Striated muscle-specific serine/threonine-protein kinase (Speg), Rattus norvegicus

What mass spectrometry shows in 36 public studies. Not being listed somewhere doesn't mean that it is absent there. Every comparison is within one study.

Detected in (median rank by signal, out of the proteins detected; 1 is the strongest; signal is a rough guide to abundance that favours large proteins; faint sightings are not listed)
  plantaris muscle  #190 of 1100 (1 study)
  left ventricle  #470 of 5400 (1 study)
  right atrium  #500 of 5700 (1 study)
  left atrium  #510 of 5600 (1 study)
  right ventricle  #510 of 5300 (1 study)
  heart ventricle  #370 of 2100 (1 study)
  heart left ventricle  #560 of 3300 (4 studies, 160 to 900)
  gastrocnemius muscle  #220 of 400 (1 study)
  atrial cardiomyocytes  #860 of 4400 (1 study)
  skeletal muscle  #680 of 2600 (2 studies, 590 to 770)
  heart  #760 of 3100 (12 studies, middle half 370 to 950)
  tibialis anterior muscle  #350 of 640 (1 study)
  muscle  #550 of 1400 (1 study)
  primitive heart tube  #1400 of 7100 (1 study)
  cardiomyocytes  #1400 of 4700 (2 studies, 500 to 2400)
  hippocampus  #3000 of 6800 (4 studies, 2700 to 3400)
  frontal cortex  #3700 of 6700 (1 study)
  heart primordium  #4100 of 7200 (1 study)

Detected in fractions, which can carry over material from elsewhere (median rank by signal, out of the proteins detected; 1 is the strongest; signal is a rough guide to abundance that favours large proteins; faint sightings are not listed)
  right ventricle, mitochondria  #310 of 2500 (1 study)

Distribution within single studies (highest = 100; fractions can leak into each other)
  skeletal muscle 100, heart 65, brain 6, testis 4
  skeletal muscle 100, lung 4

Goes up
  3 days of differentiation vs undifferentiated myoblasts — membrane-enriched fraction of rat L6 myoblast cell line differentiated into myotubes — 1.4x (n=3)

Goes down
  Tbx18 transduction vs GFP transduction — neonatal rat ventricular myocytes in culture — 1.7x (n=5)

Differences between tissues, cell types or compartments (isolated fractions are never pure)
  skeletal muscle vs liver, both fresh frozen — Rattus norvegicus — 1.7x higher (n=4)
  leg muscle vs kidney — Rattus norvegicus — quantified only in leg muscle (n=4)

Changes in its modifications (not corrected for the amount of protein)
  S2042 phosphorylation (Q63638): DNP vs untreated — differentiated rat L6 myotubes — 3.8x lower (n=4)
  S2114 phosphorylation (Q63638): DNP vs untreated — differentiated rat L6 myotubes — 3.8x lower (n=4)
  S2448 phosphorylation (Q63638): aripiprazole vs untreated — differentiated rat L6 myotubes — 2.9x lower (n=4)
  S2458 and/or S2459 phosphorylation (Q63638): hyperosmotic stress vs untreated — differentiated rat L6 myotubes — 2.7x higher (n=3)
  S490 phosphorylation (Q63638): hyperosmotic stress vs untreated — differentiated rat L6 myotubes — 2x lower (n=3)
  S493 phosphorylation (Q63638): thapsigargin vs untreated — differentiated rat L6 myotubes — 1.6x higher (n=4)
  S493 phosphorylation (Q63638): hyperosmotic stress vs untreated — differentiated rat L6 myotubes — 2x lower (n=3)